Protein abundance in the left ventricle of fed control rats [1-276 of 3871]

Left ventricles were dissected from the hearts of adult rats fed normally, which served as the control group in a study of 3-day fasting. The tissue was powdered, solubilised in detergent and digested, and the peptides were measured by label-free data-independent mass spectrometry.

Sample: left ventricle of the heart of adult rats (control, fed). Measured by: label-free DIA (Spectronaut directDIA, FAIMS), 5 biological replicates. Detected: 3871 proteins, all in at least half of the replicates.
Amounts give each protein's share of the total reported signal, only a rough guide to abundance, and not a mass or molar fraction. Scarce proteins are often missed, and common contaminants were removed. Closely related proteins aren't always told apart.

| Rank | Gene | Accession | Protein | Amount (%) |
| --- | --- | --- | --- | --- |
| 1 | Actc1 | P68035 | Actin, alpha cardiac muscle 1 | 7.5 |
| 2 | Hbb | P02091 | Hemoglobin subunit beta-1 | 3.3 |
| 3 | Slc25a4 | Q05962 | ADP/ATP translocase 1 | 3.1 |
| 4 | Myl3 | P16409 | Myosin light chain 3 | 3 |
| 5 | Tpm1 | P04692 | Tropomyosin alpha-1 chain | 2.9 |
| 6 | Atp5f1a | P15999 | ATP synthase F(1) complex subunit alpha, mitochondrial | 2.8 |
| 7 | Myh7 | P02564 | Myosin-7 | 2.8 |
| 8 | Ckmt2 | P09605 | Creatine kinase S-type, mitochondrial | 2.7 |
| 9 | Alb | P02770 | Albumin | 2.5 |
| 10 | Hba1 | P01946 | Hemoglobin subunit alpha-1/2 | 2 |
| 11 | Myh6 | P02563 | Myosin-6 | 1.9 |
| 12 | Atp5f1b | P10719 | ATP synthase F(1) complex catalytic subunit beta, mitochondrial | 1.7 |
| 13 | Fabp3 | P07483 | Fatty acid-binding protein, heart | 1.4 |
| 14 | Idh2 | P56574 | Isocitrate dehydrogenase [NADP], mitochondrial | 1.3 |
| 15 | Gapdh | P04797 | Glyceraldehyde-3-phosphate dehydrogenase | 1.3 |
| 16 | Got2 | P00507 | Aspartate aminotransferase, mitochondrial | 0.94 |
| 17 | Ldha | P04642 | L-lactate dehydrogenase A chain | 0.94 |
| 18 | Ckm | P00564 | Creatine kinase M-type | 0.92 |
| 19 | Myl2 | P08733 | Myosin regulatory light chain 2, ventricular/cardiac muscle isoform | 0.88 |
| 20 | Mb | Q9QZ76 | Myoglobin | 0.86 |
| 21 | H4c2 | P62804 | Histone H4 | 0.85 |
| 22 | Aco2 | Q9ER34 | Aconitate hydratase, mitochondrial | 0.83 |
| 23 | Mdh2 | P04636 | Malate dehydrogenase, mitochondrial | 0.83 |
| 24 | Ldhb | P42123 | L-lactate dehydrogenase B chain | 0.76 |
| 25 | Cox4i1 | P10888 | Cytochrome c oxidase subunit 4 isoform 1, mitochondrial | 0.74 |
| 26 | Actn2 | D3ZCV0 | Actinin alpha 2 | 0.62 |
| 27 | Acadl | P15650 | Long-chain specific acyl-CoA dehydrogenase, mitochondrial | 0.56 |
| 28 | Tnni3 | P23693 | Troponin I, cardiac muscle | 0.56 |
| 29 | Tnnt2 | P50753 | Troponin T, cardiac muscle | 0.55 |
| 30 | B2RZD6 | B2RZD6 |  | 0.53 |
| 31 | Atp5f1c | P35435 | ATP synthase F(1) complex subunit gamma, mitochondrial | 0.51 |
| 32 | Des | P48675 | Desmin | 0.51 |
| 33 | Hadhb | Q60587 | Trifunctional enzyme subunit beta, mitochondrial | 0.49 |
| 34 | ENSRNOG00000068034 | A0A0G2JXI9 | Histone H2B | 0.47 |
| 35 | Atp5me | P29419 | ATP synthase F(0) complex subunit e, mitochondrial | 0.45 |
| 36 | Uqcrc1 | Q68FY0 | Cytochrome b-c1 complex subunit 1, mitochondrial | 0.45 |
| 37 | Atp5po | Q06647 | ATP synthase peripheral stalk subunit OSCP, mitochondrial | 0.44 |
| 38 | Mybpc3 | P56741 | Myosin-binding protein C, cardiac-type | 0.44 |
| 39 | Atp2a2 | P11507 | Sarcoplasmic/endoplasmic reticulum calcium ATPase 2 | 0.43 |
| 40 | D3ZD09 | D3ZD09 |  | 0.43 |
| 41 | Vdac1 | Q9Z2L0 | Non-selective voltage-gated ion channel VDAC1 | 0.42 |
| 42 | Pkm | P11980 | Pyruvate kinase PKM | 0.42 |
| 43 | Uqcrfs1 | P20788 | Cytochrome b-c1 complex subunit Rieske, mitochondrial | 0.42 |
| 44 | Cryab | P23928 | Alpha-crystallin B chain | 0.39 |
| 45 | Nnt | Q5BJZ3 | NAD(P) transhydrogenase, mitochondrial | 0.38 |
| 46 | Atp5pb | P19511 | ATP synthase peripheral stalk subunit b, mitochondrial | 0.38 |
| 47 | Tnnc1 | Q4PP99 | Troponin C, slow skeletal and cardiac muscles | 0.37 |
| 48 | Uqcrc2 | P32551 | Cytochrome b-c1 complex subunit 2, mitochondrial | 0.37 |
| 49 | Etfb | Q68FU3 | Electron transfer flavoprotein subunit beta | 0.37 |
| 50 | H2ac18 | P0CC09 | Histone H2A type 2-A | 0.37 |
| 51 | Mdh1 | O88989 | Malate dehydrogenase, cytoplasmic | 0.37 |
| 52 | Eef1a1 | P62630 | Elongation factor 1-alpha 1 | 0.37 |
| 53 | Hadh | Q9WVK7 | Hydroxyacyl-coenzyme A dehydrogenase, mitochondrial | 0.36 |
| 54 | Vdac2 | P81155 | Non-selective voltage-gated ion channel VDAC2 | 0.35 |
| 55 | Aldh6a1 | Q02253 | Methylmalonate-semialdehyde/malonate-semialdehyde dehydrogenase [acylating], mitochondrial | 0.34 |
| 56 | Atp5mf | D3ZAF6 | ATP synthase F(0) complex subunit f, mitochondrial | 0.34 |
| 57 | Ndufs1 | Q66HF1 | NADH-ubiquinone oxidoreductase 75 kDa subunit, mitochondrial | 0.32 |
| 58 | Myh3 | P12847 | Myosin-3 | 0.3 |
| 59 | Pygm | P09812 | Glycogen phosphorylase, muscle form | 0.3 |
| 60 | Aldoa | P05065 | Fructose-bisphosphate aldolase A | 0.3 |
| 61 | Sdha | Q920L2 | Succinate dehydrogenase [ubiquinone] flavoprotein subunit, mitochondrial | 0.29 |
| 62 | P11517 | P11517 | Hemoglobin subunit beta-2 | 0.28 |
| 63 | Dlst | Q01205 | Dihydrolipoyllysine-residue succinyltransferase component of 2-oxoglutarate dehydrogenase complex, mitochondrial | 0.28 |
| 64 | Vim | P31000 | Vimentin | 0.28 |
| 65 | Hspe1 | P26772 | 10 kDa heat shock protein, mitochondrial | 0.27 |
| 66 | Dld | Q6P6R2 | Dihydrolipoyl dehydrogenase, mitochondrial | 0.27 |
| 67 | Cycs | P62898 | Cytochrome c, somatic | 0.26 |
| 68 | Uqcrb | B2RYS2 | Cytochrome b-c1 complex subunit 7 | 0.26 |
| 69 | Pgk1 | P16617 | Phosphoglycerate kinase 1 | 0.25 |
| 70 | Myoz2 | A0A0G2KAQ5 | Myozenin 2 | 0.25 |
| 71 | Mt-co2 | P00406 | Cytochrome c oxidase subunit 2 | 0.25 |
| 72 | Ndufv1 | Q5XIH3 | NADH dehydrogenase [ubiquinone] flavoprotein 1, mitochondrial | 0.25 |
| 73 | Cs | Q8VHF5 | Citrate synthase, mitochondrial | 0.23 |
| 74 | Sdhb | P21913 | Succinate dehydrogenase [ubiquinone] iron-sulfur subunit, mitochondrial | 0.23 |
| 75 | Myom2 | G3V7K1 | Myomesin 2 | 0.22 |
| 76 | Cox6c2 | P11951 | Cytochrome c oxidase subunit 6C-2 | 0.22 |
| 77 | F1LU03 | F1LU03 |  | 0.21 |
| 78 | Acadvl | P45953 | Very long-chain specific acyl-CoA dehydrogenase, mitochondrial | 0.21 |
| 79 | Acaa2 | P13437 | 3-ketoacyl-CoA thiolase, mitochondrial | 0.21 |
| 80 | Sucla2 | F1LM47 | Succinate--CoA ligase [ADP-forming] subunit beta, mitochondrial | 0.21 |
| 81 | Got1 | P13221 | Aspartate aminotransferase, cytoplasmic | 0.21 |
| 82 | Ogdh | Q5XI78 | 2-oxoglutarate dehydrogenase complex component E1 | 0.2 |
| 83 | P56571 | P56571 | ES1 protein homolog, mitochondrial | 0.2 |
| 84 | Atp5pd | P31399 | ATP synthase peripheral stalk subunit d, mitochondrial | 0.2 |
| 85 | D4A5G8 | D4A5G8 |  | 0.2 |
| 86 | Tf | P12346 | Serotransferrin | 0.2 |
| 87 | Pdhb | P49432 | Pyruvate dehydrogenase E1 component subunit beta, mitochondrial | 0.2 |
| 88 | Acat1 | P17764 | Acetyl-CoA acetyltransferase, mitochondrial | 0.19 |
| 89 | Ndufs2 | Q641Y2 | NADH dehydrogenase [ubiquinone] iron-sulfur protein 2, mitochondrial | 0.19 |
| 90 | Hspa8 | P63018 | Heat shock cognate 71 kDa protein | 0.19 |
| 91 | Serpina1 | P17475 | Alpha-1-antiproteinase | 0.19 |
| 92 | Hspb6 | P97541 | Heat shock protein beta-6 | 0.19 |
| 93 | Ndufa13 | D3ZE15 | NADH dehydrogenase [ubiquinone] 1 alpha subcomplex subunit 13 | 0.18 |
| 94 | Dlat | P08461 | Dihydrolipoyllysine-residue acetyltransferase component of pyruvate dehydrogenase complex, mitochondrial | 0.18 |
| 95 | Slc25a3 | P16036 | Solute carrier family 25 member 3 | 0.18 |
| 96 | Actb/Actg1 | P60711 | Actin, cytoplasmic 1 | 0.17 |
| 97 | Uqcrh | Q5M9I5 | Cytochrome b-c1 complex subunit 6, mitochondrial | 0.17 |
| 98 | Ndufs3 | D3ZG43 | NADH dehydrogenase [ubiquinone] iron-sulfur protein 3, mitochondrial | 0.17 |
| 99 | Actn3 | Q8R4I6 | Actinin alpha 3 | 0.17 |
| 100 | Idh3a | Q99NA5 | Isocitrate dehydrogenase [NAD] subunit alpha, mitochondrial | 0.16 |
| 101 | Ndufv2 | P19234 | NADH dehydrogenase [ubiquinone] flavoprotein 2, mitochondrial | 0.16 |
| 102 | Fabp4 | P70623 | Fatty acid-binding protein, adipocyte | 0.16 |
| 103 | Hsp90ab1 | P34058 | Heat shock protein HSP 90-beta | 0.16 |
| 104 | Ndufb5 | D4A565 | NADH dehydrogenase [ubiquinone] 1 beta subcomplex subunit 5, mitochondrial | 0.16 |
| 105 | Slc25a11 | P97700 | Mitochondrial 2-oxoglutarate/malate carrier protein | 0.16 |
| 106 | Cox7a2 | P35171 | Cytochrome c oxidase subunit 7A2, mitochondrial | 0.15 |
| 107 | Ak1 | P39069 | Adenylate kinase isoenzyme 1 | 0.15 |
| 108 | Q5RJN0 | Q5RJN0 |  | 0.15 |
| 109 | Slc25a5 | Q09073 | ADP/ATP translocase 2 | 0.15 |
| 110 | Nipsnap2 | Q5RK08 | Glioblastoma amplified sequence | 0.15 |
| 111 | Sod1 | P07632 | Superoxide dismutase [Cu-Zn] | 0.15 |
| 112 | A1i3 | P14046 | Alpha-1-inhibitor 3 | 0.15 |
| 113 | Aldh2 | P11884 | Aldehyde dehydrogenase, mitochondrial | 0.15 |
| 114 | Pgam2 | P16290 | Phosphoglycerate mutase 2 | 0.14 |
| 115 | Myom1 | A0A0G2K5P5 | Myomesin-1 | 0.14 |
| 116 | Prdx2 | P35704 | Peroxiredoxin-2 | 0.14 |
| 117 | Cox5b | P12075 | Cytochrome c oxidase subunit 5B, mitochondrial | 0.14 |
| 118 | Ldb3 | A0A0G2JYM0 | LIM domain binding 3 | 0.14 |
| 119 | Casq2 | P51868 | Calsequestrin-2 | 0.14 |
| 120 | Acot2 | O55171 | Acyl-coenzyme A thioesterase 2, mitochondrial | 0.14 |
| 121 | Tufm | P85834 | Elongation factor Tu, mitochondrial | 0.14 |
| 122 | Anxa5 | P14668 | Annexin A5 | 0.14 |
| 123 | Ndufb10 | D4A0T0 | NADH dehydrogenase [ubiquinone] 1 beta subcomplex subunit 10 | 0.13 |
| 124 | Tubb4b | Q6P9T8 | Tubulin beta-4B chain | 0.13 |
| 125 | Ndufs8 | B0BNE6 | NADH dehydrogenase [ubiquinone] iron-sulfur protein 8, mitochondrial | 0.13 |
| 126 | Fhl2 | O35115 | Four and a half LIM domains protein 2 | 0.13 |
| 127 | Ckb | P07335 | Creatine kinase B-type | 0.13 |
| 128 | Acadm | P08503 | Medium-chain specific acyl-CoA dehydrogenase, mitochondrial | 0.13 |
| 129 | Nme2 | P19804 | Nucleoside diphosphate kinase B | 0.13 |
| 130 | Hadha | Q64428 | Trifunctional enzyme subunit alpha, mitochondrial | 0.13 |
| 131 | Hspa9 | P48721 | Stress-70 protein, mitochondrial | 0.13 |
| 132 | Tpi1 | P48500 | Triosephosphate isomerase | 0.13 |
| 133 | Ndufb11 | D4A7L4 | NADH dehydrogenase [ubiquinone] 1 beta subcomplex subunit 11, mitochondrial | 0.13 |
| 134 | Etfdh | Q6UPE1 | Electron transfer flavoprotein-ubiquinone oxidoreductase, mitochondrial | 0.13 |
| 135 | Prdx6 | O35244 | Peroxiredoxin-6 | 0.12 |
| 136 | Ndufa9 | Q5BK63 | NADH dehydrogenase [ubiquinone] 1 alpha subcomplex subunit 9, mitochondrial | 0.12 |
| 137 | Hpx | P20059 | Hemopexin | 0.12 |
| 138 | Pebp1 | P31044 | Phosphatidylethanolamine-binding protein 1 | 0.12 |
| 139 | Prdx5 | Q9R063 | Peroxiredoxin-5, mitochondrial | 0.12 |
| 140 | Etfa | P13803 | Electron transfer flavoprotein subunit alpha, mitochondrial | 0.12 |
| 141 | H4f3 | M0R7B4 | H1.3 linker histone, cluster member | 0.12 |
| 142 | Suclg1 | P13086 | Succinate--CoA ligase [ADP/GDP-forming] subunit alpha, mitochondrial | 0.11 |
| 143 | Acads | P15651 | Short-chain specific acyl-CoA dehydrogenase, mitochondrial | 0.11 |
| 144 | Ndrg2 | Q8VBU2 | Protein NDRG2 | 0.11 |
| 145 | Ndufa10 | Q561S0 | NADH dehydrogenase [ubiquinone] 1 alpha subcomplex subunit 10, mitochondrial | 0.11 |
| 146 | Serpina3l | P05544 | Serine protease inhibitor A3L | 0.11 |
| 147 | Gpx1 | P04041 | Glutathione peroxidase 1 | 0.11 |
| 148 | Fh | P14408 | Fumarate hydratase, mitochondrial | 0.1 |
| 149 | Cpt2 | P18886 | Carnitine O-palmitoyltransferase 2, mitochondrial | 0.1 |
| 150 | Anxa6 | P48037 | Annexin A6 | 0.1 |
| 151 | Sod2 | P07895 | Superoxide dismutase [Mn], mitochondrial | 0.099 |
| 152 | A0A0G2K8Q8 | A0A0G2K8Q8 |  | 0.095 |
| 153 | Phb1 | P67779 | Prohibitin 1 | 0.095 |
| 154 | Ubb/Rps27a/Uba52/… | P0CG51 | Polyubiquitin-B | 0.094 |
| 155 | Phb2 | Q5XIH7 | Prohibitin-2 | 0.091 |
| 156 | Tuba4a | Q5XIF6 | Tubulin alpha-4A chain | 0.09 |
| 157 | Prdx3 | Q9Z0V6 | Thioredoxin-dependent peroxide reductase, mitochondrial | 0.087 |
| 158 | Ndufs4 | Q5XIF3 | NADH dehydrogenase [ubiquinone] iron-sulfur protein 4, mitochondrial | 0.087 |
| 159 | Q5PQZ9 | Q5PQZ9 |  | 0.085 |
| 160 | Acsl1 | P18163 | Long-chain-fatty-acid--CoA ligase 1 | 0.084 |
| 161 | Ndufb4l4 | F1M7T1 | NADH dehydrogenase [ubiquinone] 1 beta subcomplex subunit 4 | 0.084 |
| 162 | Ndufa5 | Q63362 | NADH dehydrogenase [ubiquinone] 1 alpha subcomplex subunit 5 | 0.082 |
| 163 | Eno3 | P15429 | Beta-enolase | 0.082 |
| 164 | Maoa | P21396 | Amine oxidase [flavin-containing] A | 0.081 |
| 165 | Vcl | P85972 | Vinculin | 0.08 |
| 166 | Cpt1b | Q63704 | Carnitine O-palmitoyltransferase 1, muscle isoform | 0.079 |
| 167 | Fam162a | Q4QQV3 | Protein FAM162A | 0.079 |
| 168 | Eef1a2 | P62632 | Elongation factor 1-alpha 2 | 0.079 |
| 169 | Ndufb9 | B2RYW3 | NADH dehydrogenase [ubiquinone] 1 beta subcomplex subunit 9 | 0.078 |
| 170 | Prdx1 | Q63716 | Peroxiredoxin-1 | 0.078 |
| 171 | Eef2 | P05197 | Elongation factor 2 | 0.077 |
| 172 | Slc25a13 | F1LZW6 | Electrogenic aspartate/glutamate antiporter SLC25A13, mitochondrial | 0.076 |
| 173 | Gstm7 | P08009 | Glutathione S-transferase Mu 7 | 0.076 |
| 174 | Pdlim5 | Q62920 | PDZ and LIM domain protein 5 | 0.076 |
| 175 | Akr1b1 | P07943 | Aldo-keto reductase family 1 member B1 | 0.075 |
| 176 | Hspd1 | P63039 | 60 kDa heat shock protein, mitochondrial | 0.075 |
| 177 | Ppia | P10111 | Peptidyl-prolyl cis-trans isomerase A | 0.074 |
| 178 | Ahnak | A0A0G2JUA5 | AHNAK nucleoprotein | 0.073 |
| 179 | Oxct1 | B2GV06 | Succinyl-CoA:3-ketoacid coenzyme A transferase 1, mitochondrial | 0.073 |
| 180 | A1m | Q63041 | Alpha-1-macroglobulin | 0.072 |
| 181 | Ndufa7 | A9UMV9 | NADH dehydrogenase [ubiquinone] 1 alpha subcomplex subunit 7 | 0.072 |
| 182 | Hspb1 | P42930 | Heat shock protein beta-1 | 0.071 |
| 183 | Eno1 | P04764 | Alpha-enolase | 0.07 |
| 184 | Col6a1 | D3ZUL3 | Collagen alpha-1(VI) chain | 0.07 |
| 185 | Myl6 | Q64119 | Myosin light polypeptide 6 | 0.07 |
| 186 | Srl | F1LWG8 | Sarcalumenin | 0.069 |
| 187 | Idh3g | P41565 | Isocitrate dehydrogenase [NAD] subunit gamma 1, mitochondrial | 0.069 |
| 188 | Ech1 | Q62651 | Delta(3,5)-Delta(2,4)-dienoyl-CoA isomerase, mitochondrial | 0.069 |
| 189 | Hsdl2 | Q4V8F9 | Hydroxysteroid dehydrogenase-like protein 2 | 0.069 |
| 190 | Atp5f1d | P35434 | ATP synthase F(1) complex subunit delta, mitochondrial | 0.068 |
| 191 | Echs1 | P14604 | Enoyl-CoA hydratase, mitochondrial | 0.068 |
| 192 | Cyc1 | D3ZFQ8 | Cytochrome c-1 | 0.067 |
| 193 | Cox5a | P11240 | Cytochrome c oxidase subunit 5A, mitochondrial | 0.066 |
| 194 | D3ZZ21 | D3ZZ21 |  | 0.066 |
| 195 | Uqcrq | Q7TQ16 | Cytochrome b-c1 complex subunit 8 | 0.066 |
| 196 | Ndufa2 | D3ZS58 | NADH dehydrogenase [ubiquinone] 1 alpha subcomplex subunit 2 | 0.066 |
| 197 | AABR07060872.1 | F1LTN6 | Ig-like domain-containing protein | 0.066 |
| 198 | Ttn | D4A8Y1 | Titin | 0.066 |
| 199 | Ptpn11 | P41499 | Tyrosine-protein phosphatase non-receptor type 11 | 0.065 |
| 200 | Ndufb7 | D3ZLT1 | NADH dehydrogenase [ubiquinone] 1 beta subcomplex subunit 7 | 0.064 |
| 201 | Col6a2 | F1LNH3 | Collagen type VI alpha 2 chain | 0.063 |
| 202 | Pcca | P14882 | Propionyl-CoA carboxylase alpha chain, mitochondrial | 0.062 |
| 203 | Ivd | P12007 | Isovaleryl-CoA dehydrogenase, mitochondrial | 0.062 |
| 204 | Mtch2 | A0A0G2K459 | Mitochondrial carrier 2 | 0.061 |
| 205 | Cd36 | Q07969 | Platelet glycoprotein 4 | 0.061 |
| 206 | Atp1a1 | P06685 | Sodium/potassium-transporting ATPase subunit alpha-1 | 0.059 |
| 207 | Apoo | M0R7V3 | MICOS complex subunit | 0.059 |
| 208 | Slc25a12 | F1LX07 | Electrogenic aspartate/glutamate antiporter SLC25A12, mitochondrial | 0.059 |
| 209 | Immt | Q3KR86 | MICOS complex subunit Mic60 | 0.058 |
| 210 | Ywhab | P35213 | 14-3-3 protein beta/alpha | 0.058 |
| 211 | Hk1 | P05708 | Hexokinase-1 | 0.058 |
| 212 | Park7 | O88767 | Parkinson disease protein 7 homolog | 0.057 |
| 213 | Tuba1b | Q6P9V9 | Tubulin alpha-1B chain | 0.057 |
| 214 | Ndufa12 | F1LXA0 | NADH dehydrogenase [ubiquinone] 1 alpha subcomplex subunit 12 | 0.056 |
| 215 | Ndufa3-ps3 | M0RB63 | NADH dehydrogenase [ubiquinone] 1 alpha subcomplex subunit 3 | 0.056 |
| 216 | C3 | P01026 | Complement C3 | 0.056 |
| 217 | Actbl2 | D3ZRN3 | Actin, beta-like 2 | 0.055 |
| 218 | Ndufa8 | F7EXQ7 | NADH dehydrogenase [ubiquinone] 1 alpha subcomplex subunit 8 | 0.055 |
| 219 | Selenbp1 | Q8VIF7 | Methanethiol oxidase | 0.055 |
| 220 | Atp5pf | P21571 | ATP synthase peripheral stalk subunit F6, mitochondrial | 0.055 |
| 221 | Acss1 | D3ZZN3 | Acetyl-coenzyme A synthetase | 0.055 |
| 222 | Ndufb4 | F1LPG5 | NADH dehydrogenase [ubiquinone] 1 beta subcomplex subunit 4 | 0.054 |
| 223 | Pygb | P53534 | Glycogen phosphorylase, brain form | 0.054 |
| 224 | Acsf2 | Q499N5 | Medium-chain acyl-CoA ligase ACSF2, mitochondrial | 0.053 |
| 225 | Acot13 | D3ZA93 | Acyl-CoA thioesterase 13 | 0.053 |
| 226 | Pln | P61016 | Phospholamban | 0.053 |
| 227 | Samm50 | Q6AXV4 | Sorting and assembly machinery component 50 homolog | 0.052 |
| 228 | Crip2 | P36201 | Cysteine-rich protein 2 | 0.052 |
| 229 | Cox7c | P80432 | Cytochrome c oxidase subunit 7C, mitochondrial | 0.052 |
| 230 | Suclg2 | F1LPV8 | Succinate--CoA ligase [GDP-forming] subunit beta, mitochondrial | 0.052 |
| 231 | Col1a1 | P02454 | Collagen alpha-1(I) chain | 0.051 |
| 232 | Ndufs6 | D3ZCZ9 | NADH dehydrogenase [ubiquinone] iron-sulfur protein 6, mitochondrial | 0.051 |
| 233 | Mt-nd5 | P11661 | NADH-ubiquinone oxidoreductase chain 5 | 0.05 |
| 234 | Atp5mg | Q6PDU7 | ATP synthase F(0) complex subunit g, mitochondrial | 0.049 |
| 235 | Serpina3k | P05545 | Serine protease inhibitor A3K | 0.049 |
| 236 | Lrsam1 | D3ZI42 | Leucine rich repeat and sterile alpha motif containing 1 | 0.049 |
| 237 | D4A4P3 | D4A4P3 |  | 0.049 |
| 238 | Cavin1 | P85125 | Caveolae-associated protein 1 | 0.049 |
| 239 | Hba-a3 | Q63910 | Hemoglobin alpha, adult chain 3 | 0.049 |
| 240 | Ywhae | P62260 | 14-3-3 protein epsilon | 0.048 |
| 241 | Glud1 | P10860 | Glutamate dehydrogenase 1, mitochondrial | 0.048 |
| 242 | Pgam1 | P25113 | Phosphoglycerate mutase 1 | 0.047 |
| 243 | Hprt1 | P27605 | Hypoxanthine-guanine phosphoribosyltransferase | 0.046 |
| 244 | Slc25a20 | P97521 | Mitochondrial carnitine/acylcarnitine carrier protein | 0.046 |
| 245 | Cox7a2l | D3ZYX8 | Cytochrome c oxidase subunit 7A2-like, mitochondrial | 0.045 |
| 246 | Nebl | D4A164 | Nebulette | 0.045 |
| 247 | Crat | Q704S8 | Carnitine O-acetyltransferase | 0.045 |
| 248 | Atp1a2 | P06686 | Sodium/potassium-transporting ATPase subunit alpha-2 | 0.045 |
| 249 | Bcat2 | O35854 | Branched-chain-amino-acid aminotransferase, mitochondrial | 0.044 |
| 250 | Fga | P06399 | Fibrinogen alpha chain | 0.044 |
| 251 | Chchd3 | D3ZUX5 | Coiled-coil-helix-coiled-coil-helix domain containing 3 | 0.043 |
| 252 | Txn | P11232 | Thioredoxin | 0.043 |
| 253 | Eci1 | P23965 | Enoyl-CoA delta isomerase 1, mitochondrial | 0.043 |
| 254 | Sptan1 | P16086 | Spectrin alpha chain, non-erythrocytic 1 | 0.043 |
| 255 | Hp | P06866 | Haptoglobin | 0.042 |
| 256 | Gstm2 | P08010 | Glutathione S-transferase Mu 2 | 0.042 |
| 257 | Lmna | P48679 | Prelamin-A/C | 0.042 |
| 258 | Vcp | P46462 | Transitional endoplasmic reticulum ATPase | 0.042 |
| 259 | Aifm1 | Q9JM53 | Apoptosis-inducing factor 1, mitochondrial | 0.042 |
| 260 | Psme1 | Q63797 | Proteasome activator complex subunit 1 | 0.041 |
| 261 | Decr1 | Q64591 | 2,4-dienoyl-CoA reductase [(3E)-enoyl-CoA-producing], mitochondrial | 0.041 |
| 262 | Apoa1 | P04639 | Apolipoprotein A-I | 0.041 |
| 263 | Fgb | P14480 | Fibrinogen beta chain | 0.04 |
| 264 | Idh3B | Q68FX0 | Isocitrate dehydrogenase [NAD] subunit beta, mitochondrial | 0.04 |
| 265 | Hspa5 | P06761 | Endoplasmic reticulum chaperone BiP | 0.04 |
| 266 | Cisd1 | B0K020 | CDGSH iron-sulfur domain-containing protein 1 | 0.04 |
| 267 | Pdhx | Q7TQ85 | Ac1164 | 0.039 |
| 268 | Hsd17b10 | O70351 | 3-hydroxyacyl-CoA dehydrogenase type-2 | 0.039 |
| 269 | Gpi | Q6P6V0 | Glucose-6-phosphate isomerase | 0.039 |
| 270 | Apoe | P02650 | Apolipoprotein E | 0.039 |
| 271 | Coq8a | Q5BJQ0 | Atypical kinase COQ8A, mitochondrial | 0.038 |
| 272 | Vdac3 | Q9R1Z0 | Non-selective voltage-gated ion channel VDAC3 | 0.038 |
| 273 | Msn | O35763 | Moesin | 0.038 |
| 274 | Flnc | D3ZHA0 | Filamin-C | 0.038 |
| 275 | Dsp | F1LMV6 | Desmoplakin | 0.037 |
| 276 | Anxa2 | Q07936 | Annexin A2 | 0.037 |

The top of the list is dominated by sarcomeric proteins such as cardiac actin, the myosin heavy and light chains, tropomyosin and the cardiac troponins. Mitochondrial energy metabolism is also prominent, including ATP synthase subunits, the ADP/ATP translocase, mitochondrial creatine kinase and fatty acid oxidation enzymes, as expected for a heart that relies on oxidative metabolism. Hemoglobin and albumin rank highly because the washed tissue still retains blood.